Title: Phosphoprotein phosphatase 2C-related___(1 of 14) KOG0698 - Serine/threonine protein phosphatase (PPP16) in Chlamydomonas reinhardtii

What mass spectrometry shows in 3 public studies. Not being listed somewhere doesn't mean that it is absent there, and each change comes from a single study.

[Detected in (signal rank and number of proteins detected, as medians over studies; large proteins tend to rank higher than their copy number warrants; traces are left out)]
- cultured cells: no. 1400 of 3000 (3 studies, 1300 to 1800)

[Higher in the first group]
- Chlamydomonas reinhardtii cells grown photoautotrophically in TP medium (strains CC-124, CC-125 and CC-4375 IFT46::YFP); high light for 24 h vs normal light: 1.8x (n=12)

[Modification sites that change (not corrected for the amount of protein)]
- S938 phosphorylation (CHLRE_03g201400v5): Chlamydomonas reinhardtii cells grown photoautotrophically in TP medium (strains CC-124, CC-125 and CC-4375 IFT46::YFP); high light for 24 h vs normal light: 3.4x higher (n=12)
- T572 phosphorylation (CHLRE_03g201400v5): Chlamydomonas reinhardtii cells grown photoautotrophically in TP medium (strains CC-124, CC-125 and CC-4375 IFT46::YFP); high light for 24 h vs normal light: 1.8x higher (n=12)